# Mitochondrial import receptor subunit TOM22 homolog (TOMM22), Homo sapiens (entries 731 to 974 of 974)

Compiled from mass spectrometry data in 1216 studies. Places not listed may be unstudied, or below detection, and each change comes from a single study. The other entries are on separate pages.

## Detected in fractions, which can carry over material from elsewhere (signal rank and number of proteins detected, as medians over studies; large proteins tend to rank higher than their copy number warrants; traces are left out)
- dermal fibroblasts, extracellular matrix  #220 of 1400 (1 study)
- SUM159PT cells, lipid droplets  #160 of 620 (1 study)
- rhabdomyosarcoma cells, membranes  #440 of 4500 (1 study)
- apoptotic bodies, extracellular vesicles  #330 of 2200 (1 study)
- HEK293F cells, microsomes  #450 of 3500 (1 study)
- KG-1a cells, SMA-resistant membranes  #400 of 2700 (1 study)
- glioblastoma cells, mitochondria-associated membranes  #670 of 7500 (1 study)
- 16HBE14o- cells, microvesicles  #500 of 3800 (1 study)
- U2OS cells, microtubule-enriched residue  #440 of 2800 (1 study)
- U2OS cells, chromatin  #470 of 3100 (1 study)
- trophectoderm stem cells, nanovesicles  #390 of 2100 (1 study)
- Huh7 cells, polysomes  #300 of 1100 (1 study)
- HCT116 cells, membranes  #550 of 3800 (1 study)
- virions (Human betaherpesvirus 5 with Homo sapiens)  #470 of 2800 (1 study)
- AMO-1 cells, cell surface  #540 of 3400 (1 study)
- NCCIT cells, membranes  #540 of 3400 (1 study)
- PNT2 cells, membranes  #520 of 3000 (1 study)
- HCT116 cells, nucleus  #560 of 3500 (3 studies, 490 to 940)
- NCI-H358 tumoroids, extracellular matrix extract  #510 of 2500 (1 study)
- myoblasts, membranes  #580 of 3000 (1 study)
- SK-BR-3 cells, membranes  #540 of 2500 (1 study)
- K562 cells, mitochondria soluble fraction  #510 of 2200 (1 study)
- MRC-5 cells, membranes  #570 of 2800 (1 study)
- myeloma plasma cells, cell surface  #490 of 2000 (1 study)
- PC-3 cells, membranes  #760 of 4600 (1 study)
- foreskin fibroblasts, nucleus  #750 of 4500 (1 study)
- umbilical vein endothelial cells, mitochondria  #670 of 2900 (1 study)
- IMR-90 cells, insoluble fraction  #1100 of 7300 (1 study)
- HEK293 cells, polysome fractions 9-10  #700 of 2900 (1 study)
- HCT116 cells, cytoplasm  #680 of 2700 (1 study)
- umbilical vein endothelial cells, mitochondria (Homo sapiens with Acinetobacter baumannii)  #670 of 2600 (1 study)
- HEK293 cells, soluble fraction  #900 of 4300 (1 study)
- K562 cells, mitochondria  #780 of 3100 (1 study)
- engineered vascular tissue, soluble extract  #1300 of 8100 (1 study)
- retinal pigment epithelium, mitochondria-enriched fraction  #920 of 4100 (1 study)
- BLaER1 cells, chromatin  #1000 of 4800 (1 study)
- LAPC-4 cells, extracellular vesicles  #1100 of 5600 (1 study)
- retina, RIPA buffer extract  #1000 of 4600 (1 study)
- MDA-MB-231 cells, membranes  #1000 of 4300 (1 study)
- HEK293 cells, chromatin  #1100 of 4500 (1 study)
- iPSC-derived cardiac fibroblast matrix, decellularized extracellular matrix  #1200 of 5700 (1 study)
- BEAS-2B cells, nucleus  #1000 of 3600 (1 study)
- fibroblasts, organelles  #1700 of 6700 (1 study)
- fibroblasts, organelles (Homo sapiens with Murine respirovirus)  #1700 of 6700 (1 study)
- engineered vascular tissue, ECM-enriched extract (guanidine)  #2000 of 7800 (1 study)
- cerebral cortex, microvessels  #1800 of 6100 (1 study)
- IMR-90 cells, soluble fraction  #2000 of 7100 (1 study)

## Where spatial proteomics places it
- mitochondrion  U2OS cells, NCI-H1568 cells, NCI-H1975 cells, NCI-H2009 cells, NCI-H727 cells, Flp-In 293 cells, MRC-5 cells, fibroblasts, HFFF2 cells, liver, HEK293 cells, SGBS adipocytes, THP-1 cells, iNeurons, A549 cells

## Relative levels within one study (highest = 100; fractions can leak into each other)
- RKO cells 100, induced pluripotent stem cells 58, HT-29 cells 26
- EBV B lymphoblastoid cells cell surface 100, SUP-B15 cells cell surface 80, RS4;11 cells cell surface 79, KOPN-8 cells cell surface 61, down to REH cells cell surface 19
- HL-60 cells 100, KG-1a cells 68, PLB-985 cells 63, KG-1 cells 63, down to EOL-1 cells 16
- KYSE-270 cells 100, SU.86.86 cells 84, TT cells 75, COR-L24 cells 46
- fractions of trophectoderm stem cells: nanovesicles 100, whole 31, extracellular vesicles 11
- adipocytes 100, stromal vascular fraction 37
- HCT116 cells 100, HEK293T cells 98, U2OS cells 79, RPE1 cells 58
- HepG2 cells 100, Hep3B cells 98, HuH-1 cells 80, HuH-6 cells 79, down to SNU-387 cells 50
- NCI-H2030 cells 100, SK-MEL-147 cells 88, NCI-H1975 cells 76, BLM cells 67, down to Jurkat cells 48
- MIA PaCa-2 cells 100, HPAC cells 95, PANC-1 cells 89, AsPC-1 cells 88, down to Panc 10.05 cells 51
- HepG2 cells 100, Hep3B cells 98, HuH-1 cells 80, Huh-6 cells 79, down to SNU-387 cells 49
- NCI-H1975 cells culture medium 100, NCI-H1437 cells culture medium 27, NCI-H23 cells culture medium 12
- KURAMOCHI cells 100, A2780 cells 98, IGROV1 cells 88, JHOC-5 cells 84, down to NIH:OVCAR-3 cells 40
- MCF10A cells 100, BT-549 cells 38, MDA-MB-231 cells 31
- fractions of MDA-MB-231 cells: blebbisomes 100, motile vesicles 87, large extracellular vesicles 26, small extracellular vesicles 1

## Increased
- dBET6-resistant vs parental [human A1847 ovarian cancer cells]: 1.7x (n=4)
- thalidomide-degrader-resistant vs parental [human A1847 ovarian cancer cells]: 1.6x (n=4)
- EBV infection (2 days) vs uninfected [primary B cells isolated from human peripheral blood and cultured]: 1.5x (n=3)
- EBV infection (4 days) vs uninfected [primary B cells isolated from human peripheral blood and cultured]: 1.9x (n=3)
- EBV infection (7 days) vs uninfected [primary B cells isolated from human peripheral blood and cultured]: 1.8x (n=3)
- EBV infection (14 days) vs uninfected [primary B cells isolated from human peripheral blood and cultured]: 1.8x (n=3)
- adipogenic differentiation (14 days) vs undifferentiated [human bone marrow-derived mesenchymal stromal cells expanded in culture]: 2.3x (n=5)
- paraquat (100 µM, 24 h) vs untreated [primary human brain microvascular endothelial cells]: 3.7x (n=3)
- rosiglitazone vs solvent control [adipocytes differentiated in culture from stromal vascular fraction cells of human subcutaneous adipose tissue]: 2.9x (n=7)
- invasive carcinoma vs FOXJ1-negative epithelium [laser-microdissected epithelial cells from human fallopian tube lesions and high-grade serous carcinoma]: 1.6x (n=6)
- Alzheimer's disease (Braak 4-6) vs non-demented controls (Braak 0-3) [frontal cortex tissue homogenates from human donors]: 1.6x (n=30)
- cPDS vs untreated [human HEK293T cells]: 1.6x (n=5)
- serum-free substitute vs fetal bovine serum at seeding, 1 week culture [3D spheroids of primary human hepatocytes]: 1.7x (n=4)
- narciclasine (24 h) vs DMSO [human HMC3 microglial cells]: 1.8x (n=3)
- Torin2 (24 h) vs DMSO [human HMC3 microglial cells]: 1.9x (n=3)
- MERS-CoV infection (24 h) vs mock [human Huh7 hepatoma cells]: 1.9x (n=3)
- Inflachromene (5 days) vs untreated [proliferative early-passage human IMR90 lung fibroblasts]: 1.9x (n=3)
- day 8 vs day 0 of neuronal differentiation [H9 human embryonic stem cells differentiating into induced neurons by NGN2 induction]: 1.4x (n=2)
- day 10 vs day 0 of neuronal differentiation [H9 human embryonic stem cells differentiating into induced neurons by NGN2 induction]: 1.4x (n=2)
- iPSC 201B7 vs parental dermal fibroblasts [human induced pluripotent stem cells 201B7 vs human dermal fibroblasts HDF1388 in culture]: 1.9x (n=3)
- aneurysm tissue without thrombus vs control aorta [infrarenal abdominal aorta tissue from human adults]: 9.7x (n=5)
- day 60 vs day 5 of maturation, cTnC D65A mutant [human iPSC-derived cardiomyocytes]: 2.6x (n=3)
- day 17 of differentiation vs day 0 iPSCs [human Ff-I01 iPSCs differentiated into hepatocyte-like cells in 2D culture]: 2x (n=2)
- hepatocellular carcinoma tumor vs adjacent non-tumor tissue [liver tissue from patients with hepatocellular carcinoma]: 1.6x (n=124)
- hepatocellular carcinoma tumor vs matched adjacent non-tumor tissue [liver tissue of hepatocellular carcinoma patients]: 1.8x (n=8)
- hepatocellular carcinoma tumor vs adjacent non-tumorous liver [immune cell-depleted cell pellets (tumor, hepatocyte and stromal cells) from liver tissue of patients with hepatocellular carcinoma]: 2.1x (n=29)
- M2 macrophages vs monocytes [monocyte-derived myeloid cells from healthy human blood donors vs monocytes from healthy human blood donors]: 2.5x (n=3)
- CPYPP (10 µM, 24 h) vs untreated [human MDA-MB-435 cells]: 2.6x (n=2)
- formalin-fixed paraffin-embedded vs fresh frozen preservation [WHO grade I meningioma tumour tissue from patients]: 2x (n=8)
- 100 nM crenolanib vs DMSO control [human MOLM-14 acute myeloid leukemia cells]: 1.5x (n=3)
- crenolanib plus HPI-1 combination vs DMSO control [human MOLM-14 acute myeloid leukemia cells]: 1.4x (n=3)
- baicalein vs control, both stimulated with TGF-β1 [human MRC-5 lung fibroblast cells]: 1.6x (n=3)
- long-term endurance training vs untrained, in men [vastus lateralis skeletal muscle of adult men]: 1.3x (n=9)
- FB23-2 (8 µM, 24 h) vs DMSO [patient-derived SU-DIPGXIII diffuse midline glioma cells]: 1.6x (n=3)
- oxaliplatin vs untreated, both with scramble siRNA [human SW620 colorectal cancer cells]: 2.6x (n=3)
- oxaliplatin vs untreated, both with OGT knockdown [human SW620 colorectal cancer cells]: 1.6x (n=3)
- chronic vs acute stimulation at day 6 [in vitro stimulated primary human T cells]: 1.6x (n=3)
- TNF plus cycloheximide (4 h) vs before treatment [culture supernatant of human THP-1 cells]: 2x (n=4)
- MVA infection (12 h) vs mock-infected (12 h) [PMA-differentiated human THP-1 macrophages]: 1.7x (n=2)
- MVA infection with cytosine arabinoside (12 h) vs mock-infected (12 h) [PMA-differentiated human THP-1 macrophages]: 1.6x (n=2)
- PMA-differentiated M0 macrophages vs undifferentiated THP-1 monocytes [PMA-differentiated human THP-1 macrophages vs human THP-1 cells]: 1.7x (n=3)
- temozolomide for 21 days vs untreated [human U251 glioblastoma cells under continuous temozolomide treatment]: 1.6x (n=5)
- TBXT-inhibiting DARPin D4 vs control DARPin E3_5, both with non-targeting sgRNA [human UM-Chor1 chordoma cells expressing Cas9]: 2x (n=3)
- TBXT-inhibiting DARPin D4 vs control DARPin E3_5, both with IGFBP3 knockout [human UM-Chor1 chordoma cells expressing Cas9]: 1.9x (n=3)
- RAD23B siRNA vs non-targeting control siRNA, in etoposide-induced senescent cells [human WI-38 fibroblasts made senescent by etoposide treatment]: 1.5x (n=4)

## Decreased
- ITM2B knockdown vs control [migrasomes purified from human 786-O renal carcinoma cells]: 1.5x (n=3)
- prototypic OROV BeAn infection vs mock [brain organoids derived from human induced pluripotent stem cells]: 1.7x (n=3)
- BT-549 triple-negative breast cancer cells vs non-tumorigenic MCF-10A cells [human BT-549 breast cancer cells vs human MCF-10A breast epithelial cells]: 2.4x (n=9)
- hESC-macrophage engraftment vs no macrophages, day 14 [engineered cardiac microtissues from human embryonic stem cell-derived cardiomyocytes and fibroblasts]: 1.9x (n=9)
- inflamed Crohn's disease vs non-IBD control [colon mucosa from surgical resections of humans]: 1.8x (n=8)
- 60 days of differentiation vs undifferentiated stem cells [human neocortex-derived neuroepithelial stem cell cultures]: 2.9x (n=3)
- 90 days of differentiation vs undifferentiated stem cells [human neocortex-derived neuroepithelial stem cell cultures]: 6.4x (n=3)
- embryoid bodies vs iPSCs [embryoid bodies differentiated from human hi12 iPSCs vs human hi12 induced pluripotent stem cells]: 1.3x (n=3)
- embryoid body differentiation vs undifferentiated stem cells [embryoid bodies differentiated from human H9 embryonic stem cells vs human H9 embryonic stem cells]: 1.3x (n=3)
- embryoid body differentiation vs undifferentiated stem cells [embryoid bodies differentiated from human HS980 embryonic stem cells vs human HS980 embryonic stem cells]: 1.4x (n=3)
- UVA irradiation (7 days) vs unirradiated [primary normal human epidermal keratinocytes (NHEK) expanded in culture]: quantified only in control 7 d (n=3)
- 5 µM FRB44 vs untreated [patient-derived GNS166 glioma stem cells cultured as adherent neural stem cell cultures]: 1.6x (n=4)
- MFN2 knockout vs wild type [human HEK293 cells]: 1.5x (n=5)
- COX6B1 knockout vs wild type [human HEK293 cells]: 1.6x (n=3)
- chronic heat stress 39 °C for 4 days vs 37 °C, Hsp90α knockout [human HEK293T cells]: 1.5x (n=3)
- chronic heat stress 39 °C for 4 days vs 37 °C, Hsp90β knockout [human HEK293T cells]: 1.6x (n=3)
- NDUFB10 knockout vs wild type [human HEK293T cells]: 1.8x (n=3)
- day 12 of hepatogenic differentiation vs day 0 undifferentiated [human induced pluripotent stem cells undergoing hepatogenic differentiation]: 1.8x (n=4)
- HNF4A DNA-binding domain deletion vs wild type, at day 16 [immature hepatocytes (day 16 of differentiation) derived from human embryonic stem cells]: 2.3x (n=4)
- 25 µM mitragynine (24 h) vs DMSO vehicle [human HT-29 colorectal adenocarcinoma cells]: 2x (n=5)
- MYLIP knockdown vs non-targeting control [lysosomes isolated by Lyso-IP from human K562 CRISPRi cells (total lysosomal extract)]: 1.3x (n=3)
- MDA-MB-231 triple-negative breast cancer cells vs non-tumorigenic MCF-10A cells [human MDA-MB-231 breast cancer cells vs human MCF-10A breast epithelial cells]: 3.2x (n=9)
- radioresistant vs parental (radiosensitive) [human MDA-MB-231 triple-negative breast cancer cells]: 1.8x (n=3)
- hydroxychloroquine vs water control [human MIA PaCa-2 pancreatic cancer cells]: 2.1x (n=3)
- E14 (1 µM, 18 h) vs DMSO [human MM.1S multiple myeloma cells]: 1.6x (n=4)
- M2c (M-CSF, then IL-10) vs M1 (GM-CSF, then LPS and IFN-γ) [primary human monocyte-derived macrophages differentiated in vitro from blood CD14+ monocytes]: 3.2x (n=4)
- day 21 neural stem cells vs day 0 iPSCs [3D neural stem cell spheroids derived from human SBAD2 iPSCs by neural induction vs human SBAD2 induced pluripotent stem cells]: 1.6x (n=5)
- EZH2 inhibitor vs DMSO [human OCI-Ly18 diffuse large B cell lymphoma cells]: 1.8x (n=4)
- DOT1L inhibitor plus EZH2 inhibitor vs DMSO [human OCI-Ly18 diffuse large B cell lymphoma cells]: 1.6x (n=4)
- PC3 prostate cancer cells vs benign RWPE-1 cells, both in MEM [human PC3 prostate cancer cells vs human RWPE-1 benign prostate epithelial cells]: 1.8x (n=3)
- day 8 vs day 0 of neuronal induction, 2D culture [human ReNcell neural stem cells differentiated into neurons]: 1.4x (n=2)
- day 18 vs day 0 of neuronal induction, 2D culture [human ReNcell neural stem cells differentiated into neurons]: 1.4x (n=2)
- FT671 vs DMSO, undifferentiated [human SH-SY5Y neuroblastoma cells]: 1.5x (n=3)
- ST8Sia2 siRNA silencing vs transfection reagent alone, both infected with T. cruzi [human SH-SY5Y neuroblastoma cells infected with Trypanosoma cruzi]: 2x (n=3)
- LPS (100 ng/ml, 8 h) vs unstimulated [PMA-differentiated human THP-1 cells expressing dCas9-KRAB (CRISPRi)]: 1.5x (n=6)
- olaparib vs DMSO, both ARH3 knockout with 90 min H2O2 [chromatin fraction of human U2OS ARH3 knockout cells]: 1.7x (n=4)
- reconditioning with whole blood vs decellularized [tissue-engineered human veins]: 2.1x (n=15)

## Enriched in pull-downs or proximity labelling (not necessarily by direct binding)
- FLAG-AK2 pull-down vs empty vector pull-down, both SDA crosslinked in cells [anti-FLAG pull-downs from human 293 cells transfected with FLAG-AK2 vs anti-FLAG pull-downs from human 293 cells transfected with empty vector]: 2.8x (n=3)
- ILS-1 probe with UV crosslinking vs DMSO [avidin pull-downs of the soluble fraction from human A549 cells]: 6.4x (n=6)
- VU439 probe vs vehicle (DMSO) [streptavidin-enriched cross-linked proteins from doxycycline-inducible human CFBE41o- bronchial epithelial cells expressing F508del CFTR]: 4.7x (n=4)
- 3xFLAG-AMBRA1 pull-down vs 3xFLAG alone, both with pevonedistat [anti-FLAG pull-downs from human CHLA-266 atypical teratoid rhabdoid tumor cells]: 2.1x (n=5)
- TMEM126A-Flag pull-down vs wild-type control, digitonin [anti-FLAG pull-downs from human cultured cells]: quantified only in TMEM126A-Flag Dig (n=3)
- x-alk-IAA probe with UV vs DMSO vehicle [neutravidin pull-downs of clicked probe-labeled proteins from human epithelial cancer cells]: quantified only in x-alk-IAA UV (n=4)
- BirA*-GR pull-down vs BirA* alone, both vehicle-treated [BioID streptavidin pull-downs of BirA*-GR from human Flp-In T-REx 293 cells vs streptavidin pull-downs of BirA* control from human Flp-In T-REx 293 cells]: 5.6x (n=2)
- TOM20-miniTurbo BioID vs CPT1A-miniTurbo BioID control [streptavidin pull-downs of biotinylated proteins from human HCT116 cells expressing endogenous miniTurbo fusions]: 21x (n=2)
- wild-type Sec61b pull-down vs control pull-down [Sec61b pull-downs from human HEK293 cells]: 3.7x (n=2)
- wild-type Sec61b pull-down with ER stress-inducing drug vs control pull-down [Sec61b pull-downs from human HEK293 cells]: 3.6x (n=2)
- Flag-OCIAD2 pull-down vs control [anti-FLAG pull-downs from human HEK293 cells]: 2.4x (n=3)
- FLAG-RhoA induced with doxycycline vs no doxycycline [anti-FLAG pull-downs from human HEK293 cells stably expressing Gαq with doxycycline-inducible FLAG-RhoA]: 2.1x (n=3)
- ATP5MG-tFT pull-down vs ILE-Deg-tFT pull-down [GFP-Trap pull-downs from human HEK293 Flp-In T-REx cells]: 22x (n=4)
- ATP5MG-tFT pull-down vs pull-down from cells without fusion protein [GFP-Trap pull-downs from human HEK293 Flp-In T-REx cells]: 30x (n=4)
- APEX2-ULK1 vs APEX2 alone, both with non-targeting siRNA [APEX2 proximity-labelling streptavidin pull-downs from human HEK293 Flp-In T-REx cells]: 3.7x (n=3)
- APEX2-ULK1 vs APEX2 alone, both with FIP200 siRNA [APEX2 proximity-labelling streptavidin pull-downs from human HEK293 Flp-In T-REx cells]: 2.4x (n=3)
- FLAG-TOM20 pull-down vs control pull-down [anti-FLAG pull-downs of mitochondria from human HEK293 Flp-In T-REx cells]: 20x (n=4)
- ARL6IP1 homodimer (V1-ARL6IP1/V2-ARL6IP1) pull-down vs Venus control [GFP-Trap pull-downs from human HEK293T cells transiently expressing split-Venus constructs]: 2x (n=3)
- TRMT112-BirA* pull-down vs eGFP-BirA* [BioID streptavidin pull-downs from human HEK293T cells]: 2.8x (n=5)
- SFB-FAM134B pull-down vs SFB-empty pull-down, both with non-targeting siRNA [pull-downs of SFB-tagged proteins from human HEK293T cells]: 2.9x (n=3)
- AIFM1-HA pull-down vs mock [anti-HA pull-downs from human HEK293T AIFM1 knockout cells]: quantified only in AIFM1-HA (n=4)
- EMC1-myc (Bpa variants) pull-down vs empty vector control [anti-myc pull-downs from human HEK293T cells]: 3x (n=4)
- Flag-p62 pull-down vs empty vector pull-down [anti-Flag pull-downs from human HEK293T cells]: 15x (n=3)
- TOMM22-FLAG pull-down vs empty vector control [anti-FLAG pull-downs from mitochondria of human HEK293T cells]: 270x (n=3)
- TOMM22-FLAG pull-down vs empty vector pull-down [anti-FLAG pull-downs from mitochondria of human HEK293T cells]: 54x (n=4)
- TOMM22-FLAG pull-down vs empty vector pull-down, both after tBu-PhoX crosslinking [anti-FLAG pull-downs from mitochondria of human HEK293T cells]: 34x (n=5)
- MCP-BEL1-VP16x2 pull-down vs unfused MCP pull-down [anti-FLAG pull-downs from human HEK293T cells expressing dCas9 and a CXCR4-targeting gRNA]: quantified only in BEL1-VP16x2 (n=4)
- MCP-VP16x2-BEL1 pull-down vs unfused MCP pull-down [anti-FLAG pull-downs from human HEK293T cells expressing dCas9 and a CXCR4-targeting gRNA]: quantified only in VP16x2-BEL1 (n=4)
- MCP-VIRF2-ICP4-11-MLLx3 pull-down vs unfused MCP pull-down [anti-FLAG pull-downs from human HEK293T cells expressing dCas9 and a CXCR4-targeting gRNA]: quantified only in VIRF2-ICP4-MLLx3 (n=4)
- AFG3L2-His pull-down vs cells without His-tagged bait [anti-His pull-downs from human HEK293T Flp-In T-REx cells after DSP cross-linking and digitonin lysis]: 4.9x (n=4)
- AFG3L2 E408Q-His pull-down vs cells without His-tagged bait [anti-His pull-downs from human HEK293T Flp-In T-REx cells after DSP cross-linking and digitonin lysis]: 4.6x (n=4)
- probe OXS008450 (5 uM) pull-down vs DMSO vehicle [photo-affinity probe pull-downs from human HL-60 cells]: quantified only in Probe (n=3)
- ATG7(2) pull-down vs empty vector pull-down [anti-FLAG pull-downs from human Huh7 cells]: 2.2x (n=3)
- probe 1 vs Navtemadlin alone without probe [streptavidin-enriched proteins from human SJSA-1 cells photo-crosslinked with clickable probes]: 4.8x (n=4)
- probe 2 vs Navtemadlin alone without probe [streptavidin-enriched proteins from human SJSA-1 cells photo-crosslinked with clickable probes]: 9.5x (n=4)
- OB-b3 probe (1 µM) vs null probe (20 µM) [biotin-azide Neutravidin pull-downs of photo-crosslinked probe-labelled proteins from human SJSA-1 cells]: 6.1x (n=4)
- OP-1 probe (10 µM) vs null probe (20 µM) [biotin-azide Neutravidin pull-downs of photo-crosslinked probe-labelled proteins from human SJSA-1 cells]: 7.2x (n=4)
- PP-2 probe (5 µM) vs null probe (20 µM) [biotin-azide Neutravidin pull-downs of photo-crosslinked probe-labelled proteins from human SJSA-1 cells]: 12x (n=4)
- OB-b3 probe vs parent compound OB-b alone [streptavidin-type (NeutrAvidin) enrichment of probe-labelled proteins from human SJSA-1 cells]: quantified only in probe (n=4)
- probe PP-2 vs parent compound without probe [biotin-neutravidin enrichments of photo-crosslinked, clicked proteins from human SJSA-1 osteosarcoma cells]: 5.5x (n=4)
- SLAP-Flag pull-down vs control pull-down [anti-Flag pull-downs from human SW620 colorectal cancer cells]: 3.3x (n=3)
- GFP-VPS4a pull-down vs GFP control pull-down [anti-GFP pull-downs from human U2OS cells]: quantified only in VPS4a bait (n=3)
- APEX2-ULK1 wild type vs APEX2 alone, both tethered to mitochondria [APEX2 proximity-labelling streptavidin pull-downs from human U2OS Flp-In T-REx cells expressing mitochondria-anchored FRB-FIS1]: 3.4x (n=3)

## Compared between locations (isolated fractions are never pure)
- late vs early endosomes, infected without amphotericin B [Homo sapiens A549 cells]: 1.6x lower (n=3)
- primary adipocytes vs stromal vascular fraction [Homo sapiens]: 2.7x higher (n=7)
- density fraction 7 (mitochondria-enriched EVs) vs fraction 4 (endo-lysosomal-enriched EVs) [extracellular vesicles isolated by density gradient from postmortem brain tissue of individuals with Alzheimer's disease]: 8.7x higher (n=8)
- membrane/organelle fraction vs cytosol, resting cells [Homo sapiens CD4+ T cells]: 7.4x higher (n=3)
- nucleus vs cytoplasm in mock-infected cells [Homo sapiens cultured cells]: 4.4x higher (n=4)
- cultured fibroblasts vs cultured keratinocytes [Homo sapiens]: 3.1x lower (n=5)
- embryonic stem cells vs foreskin fibroblasts [Homo sapiens]: 1.7x higher (n=3)
- fibroblasts vs iPSCs [Homo sapiens]: 1.3x lower (n=3)
- foreskin fibroblasts vs H9 embryonic stem cells [Homo sapiens]: 1.3x lower (n=3)
- nuclear vs cytoplasmic fraction, mock-infected [Homo sapiens foreskin fibroblasts]: 6.7x higher (n=3)
- microsomes vs cell lysate [human HEK293T cells expressing cleavable epitope-tagged REEP5]: 1.7x lower (n=3)
- microsomes vs cell lysate [human HEK293T cells expressing cleavable epitope-tagged SEC61b]: 2.4x lower (n=3)
- HepG2 cells vs PH5CH hepatocytes [Homo sapiens]: 1.8x higher (n=3)
- 30,000 g pellet vs 10,000 g pellet [extracellular vesicles from conditioned medium of human Jurkat cells]: 5.5x lower (n=3)
- 100,000 g pellet vs 10,000 g pellet [extracellular vesicles from conditioned medium of human Jurkat cells]: 19x lower (n=3)
- KURAMOCHI vs NIHOVCAR3 cells [Homo sapiens]: 2.1x higher (n=6)
- low-density vs normal-density neutrophils, both from G-CSF-treated donors [Homo sapiens]: 4.9x higher (n=6)
- MoVes vs small EVs [extracellular vesicles from human MDA-MB-231 breast cancer cells]: 85x higher (n=3)
- hSYN1::dTomato+ neurons vs SOX2::EGFP+ progenitors at day 40 [Homo sapiens]: 1.8x lower (n=3)
- hSYN1::dTomato+ neurons vs SOX2::EGFP+ progenitors at day 90 [Homo sapiens]: 1.9x higher (n=3)
- stroma vs tumor epithelium [Homo sapiens]: 2x lower (n=15)
- PC3 vs 22RV1 cells, both vehicle controls in full medium [Homo sapiens]: 4.5x lower (n=2)
- RKO cells vs iPSCs [Homo sapiens]: 1.7x higher (n=3)
- small extracellular vesicles vs cell lysate [human SW480 colorectal cancer cells]: quantified only in SW480 lysate (n=3)
- small membrane-bound remnants vs cell lysate [human SW480 colorectal cancer cells]: 3.5x lower (n=3)
- small membrane-bound remnants vs cell lysate [human SW620 colorectal cancer cells]: 3.5x lower (n=3)
- extracellular vesicles vs whole cell lysate [Homo sapiens trophectoderm stem cells]: 2.8x lower (n=6)
- whole adipose tissue vs stromal vascular fraction [Homo sapiens]: 3.3x higher (n=7)

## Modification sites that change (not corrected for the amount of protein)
- S128 phosphorylation (Q9NS69): vvDD-IL2 vaccinia virus infection vs mock [human PANC-1 pancreatic carcinoma cells]: 1.5x higher (n=4)
- S15 phosphorylation (Q9NS69): hypoxia and glucose deprivation vs normoxia and glucose-replete [human 5637 bladder cancer cells]: 8.1x higher (n=3)
- S15 phosphorylation (Q9NS69): SARS-CoV-2 infection (24 h) vs mock [human A549-ACE2 cells]: 10x higher (n=3)
- S15 phosphorylation (Q9NS69): 30 min anti-IgM stimulation vs unstimulated, both with DMSO solvent [human BL-2 Burkitt lymphoma cells]: 2x higher (n=2)
- S15 phosphorylation (Q9NS69): mavacamten vs DMSO control [human cardiac organoids derived from pluripotent stem cells in culture]: 4.9x lower (n=4)
- S15 phosphorylation (Q9NS69): Salmonella infection (30 min) vs uninfected [human HCT116 cells]: 3.5x higher (n=3)
- S15 phosphorylation (Q9NS69): Salmonella infection (2 h) vs uninfected [human HCT116 cells]: 3x higher (n=3)
- S15 phosphorylation (Q9NS69): advanced heart failure vs non-failing control [left ventricle myocardium of adult humans]: 1.7x higher (n=8)
- S15 phosphorylation (Q9NS69): monkeypox virus infection (24 h) vs mock [human foreskin fibroblast HFF-1 cells]: quantified only in MPXV 24 h (n=5)
- S15 phosphorylation (Q9NS69): activation for 15 min vs unstimulated [human Jurkat T cells]: 2x higher (n=3)
- S15 phosphorylation (Q9NS69): activation for 6 h vs unstimulated [human Jurkat T cells]: 3.5x higher (n=3)
- S15 phosphorylation (Q9NS69): activation for 18 h vs unstimulated [human Jurkat T cells]: 2.4x higher (n=3)
- S15 phosphorylation (Q9NS69): PPP1R9B knockout vs parental cells [human MDA-MB-231 breast cancer cells]: 2.9x lower (n=3)
- S15 phosphorylation (Q9NS69): z-VAD-FMK added to carfilzomib vs carfilzomib alone [human MM.1S multiple myeloma cells]: 2.4x higher (n=3)
- S15 phosphorylation (Q9NS69): cisplatin for 24 h vs untreated, V5-CT45 cells [human OVCAR5 ovarian cancer cells]: 1.6x lower (n=4)
- S15 phosphorylation (Q9NS69): vvDD-IL2 vaccinia virus infection vs mock [human PANC-1 pancreatic carcinoma cells]: 1.8x higher (n=4)
- S15 phosphorylation (Q9NS69): USP7 inhibitor (2 h) vs untreated [human retinal pigment epithelial cells]: 4.3x higher (n=3)
- S15 phosphorylation (Q9NS69): USP7 inhibitor (4 h) vs untreated [human retinal pigment epithelial cells]: 4.9x higher (n=2)
- S15 phosphorylation (Q9NS69): okadaic acid vs untreated [human retinal pigment epithelial cells]: 2.5x higher (n=3)
- S15 phosphorylation (Q9NS69): DYRK1A(WT)-SFB overexpression vs parental [human RPE-1 retinal pigment epithelial cells]: 1.8x higher (n=4)
- S15 phosphorylation (Q9NS69): kinase-dead DYRK1A(K188R)-SFB vs wild-type DYRK1A-SFB overexpression [human RPE-1 retinal pigment epithelial cells]: 1.8x lower (n=4)
- S15 phosphorylation (Q9NS69): 8 days vs 0 min of differentiation [human pluripotent stem cells differentiating into cerebral organoids]: 1.9x higher (n=4)
- S15 phosphorylation (Q9NS69): hypoxia and glucose deprivation vs normoxia and glucose-replete [human T24 bladder cancer cells]: 3.4x higher (n=3)
- S15 phosphorylation (Q9NS69): lipid-tethered Siglec-9 glycopolypeptide vs vehicle, both with LPS for 5 min [CMAS knockout THP-1 macrophages stimulated with LPS]: 3x higher (n=3)
- S15 phosphorylation (Q9NS69): 10 µM ALGERNON (72 h) vs untreated [human U251 glioblastoma cells]: 1.7x higher (n=4)
- S15 phosphorylation (Q9NS69): trametinib (1 µM, 2 h) vs DMSO [human WM239a melanoma cells stably expressing BRAF V600E]: 2.4x lower (n=4)
- S15 phosphorylation (Q9NS69): hypertonic shock for 5 min vs untreated control [human WTC11 induced pluripotent stem cells in pluripotency medium]: 2.9x higher (n=4)
- S45 phosphorylation (Q9NS69): copanlisib plus subasumstat (24 h) vs vehicle control (24 h) [human pancreatic ductal adenocarcinoma cells]: 1.5x higher (n=3)